**LOC_Os10g35810 (Os10g0502000 protein) in Oryza sativa**

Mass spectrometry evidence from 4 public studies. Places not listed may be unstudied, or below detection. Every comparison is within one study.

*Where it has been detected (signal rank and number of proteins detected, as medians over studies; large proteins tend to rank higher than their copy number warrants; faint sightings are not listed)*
seedling [#230 of 4200 (1 study)]
shoot (Oryza sativa with Rhizoctonia solani) [#820 of 4300 (1 study)]
shoot [#830 of 4300 (1 study)]
leaf [#1600 of 4500 (2 studies, 1100 to 2100)]
leaf (Oryza sativa with Magnaporthe oryzae) [#1600 of 2300 (1 study)]

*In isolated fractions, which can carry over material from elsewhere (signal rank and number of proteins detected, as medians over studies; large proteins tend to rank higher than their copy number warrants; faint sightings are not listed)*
shoot, extracellular vesicles (Oryza sativa with Rhizoctonia solani) [#470 of 3300 (1 study)]
shoot, extracellular vesicles [#740 of 3900 (1 study)]